== Equus caballus HSPH1 (Heat shock protein 105 kDa) ==

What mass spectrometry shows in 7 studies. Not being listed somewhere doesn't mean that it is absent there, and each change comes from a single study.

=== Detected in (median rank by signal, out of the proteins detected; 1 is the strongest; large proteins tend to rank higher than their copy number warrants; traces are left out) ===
- myofibroblasts — #220 of 3200 (1 study)
- uterine fluid — #170 of 360 (1 study)
- yolk sac fluid — #450 of 660 (1 study)
- endometrium — #990 of 2000 (1 study)
- left ventricle — #2000 of 3600 (2 studies, 1800 to 2300)
- right atrium — #2200 of 3900 (2 studies, 2000 to 2400)
- right ventricle — #2400 of 4600 (1 study)
- left atrium — #2100 of 3100 (3 studies, 1100 to 2400)
- superficial digital flexor tendon — #2700 of 4600 (1 study)
- common digital extensor tendon — #2500 of 3800 (1 study)
- deep digital flexor tendon — #2600 of 3900 (1 study)